== Proteins in the heparin-bound fraction of human thoracic aortic aneurysm extracts (rows 1–267 of 1872) ==

Guanidine hydrochloride extracts of aneurysmal thoracic aorta from surgical patients were first passed over an anion exchange resin. The unbound material was then applied to heparin Sepharose, and the proteins eluted at high salt were collected. Heparin mimics the sulfated glycosaminoglycans of the matrix and captures proteins with clusters of basic residues, such as growth factor binding proteins, proteases, protease inhibitors and chemokines. Samples were deglycosylated and digested with trypsin before mass spectrometry.

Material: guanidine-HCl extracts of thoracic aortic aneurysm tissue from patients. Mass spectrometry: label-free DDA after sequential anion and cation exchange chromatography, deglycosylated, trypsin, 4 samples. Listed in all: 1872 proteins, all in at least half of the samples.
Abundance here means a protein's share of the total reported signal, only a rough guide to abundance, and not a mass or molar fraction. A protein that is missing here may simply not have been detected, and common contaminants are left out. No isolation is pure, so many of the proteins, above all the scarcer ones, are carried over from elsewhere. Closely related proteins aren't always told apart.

rank,gene,protein,abundance (%),annotated_in
1,FLNA,Filamin-A,15,cytoplasm and cell cortex
2,LMNA,Prelamin-A/C,7,nucleus and nucleoplasm
3,AHNAK,Neuroblast differentiation-associated protein AHNAK,4.3,nucleus
4,ACTA2,"Actin, aortic smooth muscle",3.6,cytoplasm and cytoskeleton
5,COL14A1,Collagen alpha-1(XIV) chain,3.6,secreted and extracellular space
6,FN1,Fibronectin,3.5,secreted and extracellular space
7,IGFBP7,Insulin-like growth factor-binding protein 7,2.1,secreted
8,CFH,Complement factor H,2.1,secreted
9,MSN,Moesin,1.8,cell membrane and cytoplasm
10,ALB,Albumin,1.8,secreted
11,APOH,Beta-2-glycoprotein 1,1.8,secreted
12,IGHG1,Immunoglobulin heavy constant gamma 1,1.7,secreted and cell membrane
13,CNN1,Calponin-1,1.7,
14,HBB,Hemoglobin subunit beta,1.7,
15,COL18A1,Collagen alpha-1(XVIII) chain,1.7,secreted and extracellular space
16,PRELP,Prolargin,1.6,secreted and extracellular space
17,TLN1,Talin-1,1.5,cell projection and ruffle membrane
18,COL6A3,Collagen alpha-3(VI) chain,1.5,secreted and extracellular space
19,COL12A1,Collagen alpha-1(XII) chain,1,secreted and extracellular space
20,GSN,Gelsolin,0.95,cytoplasm and cytoskeleton
21,CALD1,Caldesmon,0.92,cytoplasm and cytoskeleton
22,PPIB,Peptidyl-prolyl cis-trans isomerase B,0.92,virion and endoplasmic reticulum
23,HTRA1,Serine protease HTRA1,0.84,cell membrane and secreted
24,MFAP4,Microfibril-associated glycoprotein 4,0.82,secreted and extracellular space
25,HBA1,Hemoglobin subunit alpha,0.77,
26,ACTG1,"Actin, cytoplasmic 2",0.7,cytoplasm and cytoskeleton
27,ACTN4,Alpha-actinin-4,0.68,nucleus and cytoplasm
28,CSRP1,Cysteine and glycine-rich protein 1,0.68,nucleus
29,OGN,Mimecan,0.59,secreted and extracellular space
30,VCL,Vinculin,0.59,cell membrane and cell junction
31,COL6A1,Collagen alpha-1(VI) chain,0.57,secreted and extracellular space
32,LYZ,Lysozyme C,0.56,secreted
33,CFD,Complement factor D,0.53,secreted
34,RNASE4,Ribonuclease 4,0.52,secreted
35,ANXA2/ANXA2P2,Annexin A2,0.44,secreted and extracellular space
36,FHL1,Four and a half LIM domains protein 1,0.41,cytoplasm and nucleus
37,EFEMP1,EGF-containing fibulin-like extracellular matrix protein 1,0.41,secreted and extracellular space
38,HSPG2,Basement membrane-specific heparan sulfate proteoglycan core protein,0.4,secreted and extracellular space
39,ACTN1,Alpha-actinin-1,0.4,cytoplasm and cytoskeleton
40,IGKC,Immunoglobulin kappa constant,0.37,secreted and cell membrane
41,COL6A2,Collagen alpha-2(VI) chain,0.36,secreted and extracellular space
42,CLU,Clusterin,0.36,secreted and cytoplasm
43,ENO1,Alpha-enolase,0.36,cytoplasm and cell membrane
44,TNXB,Tenascin-X,0.36,secreted and extracellular space
45,PCOLCE,Procollagen C-endopeptidase enhancer 1,0.35,secreted
46,SOD3,Extracellular superoxide dismutase [Cu-Zn],0.35,secreted and extracellular space
47,HSPB1,Heat shock protein beta-1,0.35,cytoplasm and nucleus
48,C3,Complement C3,0.35,secreted and cell surface
49,ADH1B/ADH1A,All-trans-retinol dehydrogenase [NAD(+)] ADH1B,0.34,cytoplasm
50,APCS,Serum amyloid P-component,0.33,secreted
51,FLNC,Filamin-C,0.33,cytoplasm and membrane
52,PGK1,Phosphoglycerate kinase 1,0.32,cytoplasm and cytosol
53,ANG,Angiogenin,0.32,secreted and nucleus
54,LMOD1,Leiomodin-1,0.31,cytoplasm and myofibril
55,EEF1A1/EEF1A1P5,Elongation factor 1-alpha 1,0.3,cytoplasm and nucleus
56,MYH11,Myosin-11,0.3,melanosome
57,HAPLN1,Hyaluronan and proteoglycan link protein 1,0.3,secreted and extracellular space
58,RNASE1,Ribonuclease pancreatic,0.29,secreted
59,SBDS,Ribosome maturation protein SBDS,0.28,cytoplasm and nucleus
60,GAPDH,Glyceraldehyde-3-phosphate dehydrogenase,0.28,cytoplasm and cytosol
61,SERPINC1,Antithrombin-III,0.26,secreted and extracellular space
62,PLS3,Plastin-3,0.26,cytoplasm
63,VIM,Vimentin,0.25,cytoplasm and cytoskeleton
64,A2M,Alpha-2-macroglobulin,0.24,secreted
65,CRIP2,Cysteine-rich protein 2,0.24,
66,PKM,Pyruvate kinase PKM,0.24,cytoplasm and nucleus
67,PTBP1,Polypyrimidine tract-binding protein 1,0.22,nucleus
68,SPTBN1,"Spectrin beta chain, non-erythrocytic 1",0.21,cytoplasm and cytoskeleton
69,IGHM,Immunoglobulin heavy constant mu,0.21,secreted and cell membrane
70,DSTN,Destrin,0.2,
71,LTBP2,Latent-transforming growth factor beta-binding protein 2,0.2,secreted and extracellular space
72,PDLIM7,PDZ and LIM domain protein 7,0.2,cytoplasm and cytoskeleton
73,ANKRD31,Ankyrin repeat domain-containing protein 31,0.19,nucleus and chromosome
74,FRZB,Secreted frizzled-related protein 3,0.19,secreted
75,BGN,Biglycan,0.19,secreted and extracellular space
76,HSPA1A/HSPA1B,Heat shock 70 kDa protein 1A,0.18,cytoplasm and nucleus
77,ANXA1,Annexin A1,0.18,nucleus and cytoplasm
78,PDIA3,Protein disulfide-isomerase A3,0.18,endoplasmic reticulum and melanosome
79,IGHG2,Immunoglobulin heavy constant gamma 2,0.17,secreted and cell membrane
80,LMCD1,LIM and cysteine-rich domains protein 1,0.17,cytoplasm and nucleus
81,VCAN,Versican core protein,0.17,secreted and extracellular space
82,MFGE8,Lactadherin,0.17,membrane and secreted
83,C4BPA,C4b-binding protein alpha chain,0.16,secreted
84,CFB,Complement factor B,0.15,secreted and cell surface
85,MAP4,Microtubule-associated protein 4,0.15,cytoplasm and cytoskeleton
86,CCN3,CCN family member 3,0.15,secreted and cytoplasm
87,LGALS1,Galectin-1,0.15,secreted and extracellular space
88,CAVIN1,Caveolae-associated protein 1,0.15,membrane and caveola
89,CFL1,Cofilin-1,0.15,nucleus and cytoplasm
90,MYH9,Myosin-9,0.14,cytoplasm and cytoskeleton
91,TUBA1B,Tubulin alpha-1B chain,0.14,cytoplasm and cytoskeleton
92,IGLC3/IGLC2,Immunoglobulin lambda constant 3,0.14,secreted and cell membrane
93,TIMP1,Metalloproteinase inhibitor 1,0.13,secreted
94,MYH10,Myosin-10,0.13,cell projection and lamellipodium
95,SERPINA1,Alpha-1-antitrypsin,0.12,secreted and endoplasmic reticulum
96,TNS1,Tensin-1,0.12,cell surface and cell junction
97,HP,Haptoglobin,0.12,secreted
98,RARRES2,Retinoic acid receptor responder protein 2,0.12,secreted
99,LDHA,L-lactate dehydrogenase A chain,0.11,cytoplasm
100,HNRNPA2B1,Heterogeneous nuclear ribonucleoproteins A2/B1,0.11,nucleus and nucleoplasm
101,MYL9,Myosin regulatory light polypeptide 9,0.11,cytoplasm and cytoskeleton
102,TAGLN,Transgelin,0.11,cytoplasm
103,IGHA1,Immunoglobulin heavy constant alpha 1,0.11,secreted and cell membrane
104,FKBP3,Peptidyl-prolyl cis-trans isomerase FKBP3,0.11,nucleus
105,CA1,Carbonic anhydrase 1,0.1,cytoplasm
106,ABI3BP,Target of Nesh-SH3,0.1,secreted
107,FBLN5,Fibulin-5,0.1,secreted and extracellular space
108,HNRNPD,Heterogeneous nuclear ribonucleoprotein D0,0.1,nucleus and cytoplasm
109,HSPA8,Heat shock cognate 71 kDa protein,0.1,cytoplasm and melanosome
110,ALDOA,Fructose-bisphosphate aldolase A,0.1,cytoplasm and myofibril
111,RPS27A/UBC/UBB/…,Ubiquitin-ribosomal protein eS31 fusion protein,0.099,cytoplasm and nucleus
112,CSRP2,Cysteine and glycine-rich protein 2,0.099,nucleus
113,THBS1,Thrombospondin-1,0.098,secreted and cell surface
114,MYLK,"Myosin light chain kinase, smooth muscle",0.097,cytoplasm and cell projection
115,SORBS2,Sorbin and SH3 domain-containing protein 2,0.096,cytoplasm and perinuclear region
116,SERPINA4,Kallistatin,0.096,secreted
117,SYNCRIP,Heterogeneous nuclear ribonucleoprotein Q,0.095,cytoplasm and microsome
118,TUBB4B,Tubulin beta-4B chain,0.093,cytoplasm and cytoskeleton
119,MDH1,"Malate dehydrogenase, cytoplasmic",0.093,cytoplasm and cytosol
120,ANXA6,Annexin A6,0.093,cytoplasm and melanosome
121,TIMP2,Metalloproteinase inhibitor 2,0.092,secreted
122,LPP,Lipoma-preferred partner,0.092,nucleus and cytoplasm
123,PRDX1,Peroxiredoxin-1,0.089,cytoplasm and melanosome
124,DPYSL3,Dihydropyrimidinase-related protein 3,0.088,cytoplasm and cell projection
125,FBLIM1,Filamin-binding LIM protein 1,0.087,cell junction and focal adhesion
126,H4C1,Histone H4,0.087,nucleus and chromosome
127,CACYBP,Calcyclin-binding protein,0.086,nucleus and cytoplasm
128,VTN,Vitronectin,0.085,secreted and extracellular space
129,TF,Serotransferrin,0.084,secreted
130,TES,Testin,0.084,cytoplasm and cell junction
131,APOE,Apolipoprotein E,0.082,secreted and extracellular space
132,LRP1,Prolow-density lipoprotein receptor-related protein 1,0.081,cell membrane and membrane
133,TGFBI,Transforming growth factor-beta-induced protein ig-h3,0.078,secreted and extracellular space
134,PGM5,Phosphoglucomutase-like protein 5,0.078,cell junction and adherens junction
135,PDLIM5,PDZ and LIM domain protein 5,0.078,postsynaptic density and presynapse
136,HSP90B1,Endoplasmin,0.077,endoplasmic reticulum and sarcoplasmic reticulum lumen
137,ADH5,Alcohol dehydrogenase class-3,0.077,cytoplasm
138,MANF,Mesencephalic astrocyte-derived neurotrophic factor,0.076,secreted and endoplasmic reticulum
139,C4A,Complement C4-A,0.074,secreted and synapse
140,AEBP1,Adipocyte enhancer-binding protein 1,0.074,secreted and cytoplasm
141,LIMCH1,LIM and calponin homology domains-containing protein 1,0.073,cytoplasm and cytoskeleton
142,SLPI,Antileukoproteinase,0.072,secreted
143,FBLN1,Fibulin-1,0.071,secreted and extracellular space
144,SPTAN1,"Spectrin alpha chain, non-erythrocytic 1",0.071,cytoplasm and cytoskeleton
145,ANXA5,Annexin A5,0.07,
146,IQGAP1,Ras GTPase-activating-like protein IQGAP1,0.07,cell membrane and nucleus
147,CAP1,Adenylyl cyclase-associated protein 1,0.069,cell membrane
148,FGB,Fibrinogen beta chain,0.068,secreted
149,PPP1R14A,Protein phosphatase 1 regulatory subunit 14A,0.067,cytoplasm
150,IGHG3,Immunoglobulin heavy constant gamma 3,0.067,secreted and cell membrane
151,MPRIP,Myosin phosphatase Rho-interacting protein,0.066,cytoplasm and cytoskeleton
152,HSP90AA1,Heat shock protein HSP 90-alpha,0.066,nucleus and cytoplasm
153,ADH1C,Alcohol dehydrogenase 1C,0.066,cytoplasm
154,FGG,Fibrinogen gamma chain,0.066,secreted
155,SSB,Lupus La protein,0.064,nucleus
156,EHD2,EH domain-containing protein 2,0.064,cell membrane and membrane
157,PALLD,Palladin,0.062,cytoplasm and cytoskeleton
158,PDLIM3,PDZ and LIM domain protein 3,0.062,cytoplasm and myofibril
159,SPON1,Spondin-1,0.061,secreted and extracellular space
160,WDR1,WD repeat-containing protein 1,0.061,cytoplasm and cytoskeleton
161,CRIP1,Cysteine-rich protein 1,0.061,
162,TGM2,Protein-glutamine gamma-glutamyltransferase 2,0.061,cytoplasm and cytosol
163,HNRNPR,Heterogeneous nuclear ribonucleoprotein R,0.06,nucleus and microsome
164,POSTN,Periostin,0.06,Golgi and secreted
165,PPIA,Peptidyl-prolyl cis-trans isomerase A,0.059,cytoplasm and secreted
166,AMBP,Protein AMBP,0.058,secreted and endoplasmic reticulum
167,CFHR5,Complement factor H-related protein 5,0.057,secreted
168,SFRP1,Secreted frizzled-related protein 1,0.056,secreted
169,GSTP1,Glutathione S-transferase P,0.055,cytoplasm and mitochondrion
170,DPYSL2,Dihydropyrimidinase-related protein 2,0.054,cytoplasm and cytosol
171,H2BC15/H2BC13/H2BC9/…,Histone H2B type 1-N,0.054,nucleus and chromosome
172,TINAGL1,Tubulointerstitial nephritis antigen-like,0.054,secreted
173,CRYAB,Alpha-crystallin B chain,0.053,cytoplasm and nucleus
174,IGFBP5,Insulin-like growth factor-binding protein 5,0.053,secreted and cytoplasm
175,CAST,Calpastatin,0.051,
176,TLN2,Talin-2,0.051,cytoplasm and cell junction
177,SERPINF1,Pigment epithelium-derived factor,0.05,secreted and melanosome
178,TPI1,Triosephosphate isomerase,0.05,cytoplasm
179,PEBP1,Phosphatidylethanolamine-binding protein 1,0.049,cytoplasm
180,MAP1B,Microtubule-associated protein 1B,0.049,cytoplasm and cytoskeleton
181,RDX,Radixin,0.049,cell membrane and cytoplasm
182,CFHR1,Complement factor H-related protein 1,0.049,secreted
183,DMD,Dystrophin,0.049,cell membrane and sarcolemma
184,SFRP4,Secreted frizzled-related protein 4,0.048,secreted
185,FERMT2,Fermitin family homolog 2,0.048,cytoplasm and cell cortex
186,PLG,Plasminogen,0.048,secreted
187,ITGA1,Integrin alpha-1,0.047,membrane
188,AOC3,Amine oxidase [copper-containing] 3,0.046,cell membrane
189,PARVA,Alpha-parvin,0.046,cell junction and focal adhesion
190,PPP1R12B,Protein phosphatase 1 regulatory subunit 12B,0.045,cytoplasm and cytoskeleton
191,LUM,Lumican,0.045,secreted and extracellular space
192,LTBP1,Latent-transforming growth factor beta-binding protein 1,0.045,secreted and extracellular space
193,CBR1,Carbonyl reductase [NADPH] 1,0.044,cytoplasm
194,LTF,Lactotransferrin,0.044,secreted and cytoplasmic granule
195,LGALS3BP,Galectin-3-binding protein,0.044,secreted and extracellular space
196,PPP1R12A,Protein phosphatase 1 regulatory subunit 12A,0.042,cytoplasm and cytoskeleton
197,CTSD,Cathepsin D,0.042,lysosome and melanosome
198,FGA,Fibrinogen alpha chain,0.041,secreted
199,GDI2,Rab GDP dissociation inhibitor beta,0.041,cytoplasm and membrane
200,ITIH1,Inter-alpha-trypsin inhibitor heavy chain H1,0.041,secreted
201,C8A,Complement component C8 alpha chain,0.04,secreted and target cell membrane
202,C8G,Complement component C8 gamma chain,0.04,secreted and target cell membrane
203,MESD,LRP chaperone MESD,0.04,endoplasmic reticulum
204,C8B,Complement component C8 beta chain,0.04,secreted and target cell membrane
205,ITGB1,Integrin beta-1,0.039,cell membrane and cell projection
206,LDHB,L-lactate dehydrogenase B chain,0.039,cytoplasm and mitochondrion
207,HNRNPA1/HNRNPA1L3/HNRNPA1L2,Heterogeneous nuclear ribonucleoprotein A1,0.039,nucleus and cytoplasm
208,HPX,Hemopexin,0.039,secreted
209,IGFBP6,Insulin-like growth factor-binding protein 6,0.039,secreted
210,SPEN,Msx2-interacting protein,0.038,nucleus
211,YWHAZ,14-3-3 protein zeta/delta,0.038,cytoplasm and melanosome
212,FHL2,Four and a half LIM domains protein 2,0.037,cytoplasm and nucleus
213,HSP90AB1,Heat shock protein HSP 90-beta,0.037,cytoplasm and melanosome
214,KCTD12,BTB/POZ domain-containing protein KCTD12,0.036,presynaptic cell membrane and postsynaptic cell membrane
215,PPBP,Platelet basic protein,0.035,secreted
216,VASP,Vasodilator-stimulated phosphoprotein,0.035,cytoplasm and cytoskeleton
217,TKT,Transketolase,0.035,
218,SORBS1,Sorbin and SH3 domain-containing protein 1,0.035,cell junction and adherens junction
219,EEF2,Elongation factor 2,0.034,cytoplasm and nucleus
220,F11,Coagulation factor XI,0.034,secreted
221,SERPINA5,Plasma serine protease inhibitor,0.034,secreted and extracellular space
222,TNC,Tenascin,0.034,secreted and extracellular space
223,PRDX6,Peroxiredoxin-6,0.033,cytoplasm and lysosome
224,PLEC,Plectin,0.033,cytoplasm and cytoskeleton
225,HNRNPC/HNRNPCL1/HNRNPCL3/…,Heterogeneous nuclear ribonucleoproteins C1/C2,0.033,nucleus
226,CTNNA1,Catenin alpha-1,0.032,cytoplasm and cytoskeleton
227,LMNB2,Lamin-B2,0.032,nucleus
228,TAGLN2,Transgelin-2,0.032,
229,HBD,Hemoglobin subunit delta,0.032,
230,HNRNPA0,Heterogeneous nuclear ribonucleoprotein A0,0.032,nucleus
231,SERPINA3,Alpha-1-antichymotrypsin,0.032,secreted
232,CD163,Scavenger receptor cysteine-rich type 1 protein M130,0.031,secreted and cell membrane
233,QSOX1,Sulfhydryl oxidase 1,0.031,Golgi and secreted
234,HAPLN3,Hyaluronan and proteoglycan link protein 3,0.031,secreted and extracellular space
235,FMOD,Fibromodulin,0.031,secreted and extracellular space
236,EZR,Ezrin,0.031,apical cell membrane and cell projection
237,MAP1LC3B/MAP1LC3B2,Microtubule-associated protein 1 light chain 3 beta,0.031,cytoplasmic vesicle and autophagosome membrane
238,HNRNPA3,Heterogeneous nuclear ribonucleoprotein A3,0.03,nucleus
239,EEA1,Early endosome antigen 1,0.03,cytoplasm and early endosome membrane
240,CAPN2,Calpain-2 catalytic subunit,0.029,cytoplasm and cell membrane
241,SERPINH1,Serpin H1,0.029,endoplasmic reticulum
242,PDLIM1,PDZ and LIM domain protein 1,0.029,cytoplasm and cytoskeleton
243,CP,Ceruloplasmin,0.028,secreted
244,CNN3,Calponin-3,0.028,
245,THBS2,Thrombospondin-2,0.028,
246,CPXM2,Inactive carboxypeptidase-like protein X2,0.027,secreted
247,RHOA,Transforming protein RhoA,0.027,cell membrane and cytoplasm
248,TNFRSF11B,Tumor necrosis factor receptor superfamily member 11B,0.027,secreted
249,CCN2,CCN family member 2,0.027,secreted and extracellular space
250,HMCN1,Hemicentin-1,0.027,secreted and extracellular space
251,ATP5F1B,"ATP synthase F(1) complex subunit beta, mitochondrial",0.027,mitochondrion
252,IGHG4,Immunoglobulin heavy constant gamma 4,0.026,secreted and cell membrane
253,DTD1,D-aminoacyl-tRNA deacylase 1,0.026,nucleus and cytoplasm
254,SMTN,Smoothelin,0.026,cytoplasm and cytoskeleton
255,MYL6,Myosin light polypeptide 6,0.026,
256,ITIH4,Inter-alpha-trypsin inhibitor heavy chain H4,0.026,secreted
257,LIMS2,LIM and senescent cell antigen-like-containing domain protein 2,0.025,nucleus and cell junction
258,CCL14,C-C motif chemokine 14,0.025,secreted
259,TGFB1I1,Transforming growth factor beta-1-induced transcript 1 protein,0.025,cell junction and focal adhesion
260,PFN1,Profilin-1,0.024,cytoplasm and cytoskeleton
261,CMPK1,UMP-CMP kinase,0.024,nucleus and cytoplasm
262,ANXA11,Annexin A11,0.024,cytoplasm and melanosome
263,NUDT3,Diphosphoinositol polyphosphate phosphohydrolase 1,0.024,cytoplasm and nucleus
264,LRPAP1,Alpha-2-macroglobulin receptor-associated protein,0.024,rough endoplasmic reticulum lumen and endoplasmic reticulum
265,ATP5F1A,"ATP synthase F(1) complex subunit alpha, mitochondrial",0.023,mitochondrion and cell membrane
266,NME2,Nucleoside diphosphate kinase B,0.023,cytoplasm and cell projection
267,CYB5R3,NADH-cytochrome b5 reductase 3,0.023,endoplasmic reticulum and mitochondrion

Several well-known heparin-binding proteins rank high, among them IGFBP7, complement factor H, beta-2-glycoprotein 1, the protease HTRA1, PCOLCE, extracellular superoxide dismutase and the basic enzymes lysozyme and ribonuclease 4. Abundant structural proteins such as filamin A, lamin A/C and AHNAK are still carried into the fraction. Blood proteins, including albumin, haemoglobin and immunoglobulin, reflect blood in the tissue.